SCO1405, putative heat shock protein (hsp90-family) in Streptomyces coelicolor

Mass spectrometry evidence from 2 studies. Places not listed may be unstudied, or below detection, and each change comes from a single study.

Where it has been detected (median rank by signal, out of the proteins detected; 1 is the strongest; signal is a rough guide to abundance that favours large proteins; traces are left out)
- cultured cells [no. 760 of 1700 (2 studies, 740 to 780)]

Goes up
- M1152 vs M145 at 33 h after inoculation — mycelium of Streptomyces coelicolor M1152 from batch fermentations vs mycelium of Streptomyces coelicolor M145 from batch fermentations — 2× (n=3)

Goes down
- 65 h vs 33 h after inoculation (after vs before phosphate depletion) — mycelium of Streptomyces coelicolor M1152 from batch fermentations — 3.4× (n=3)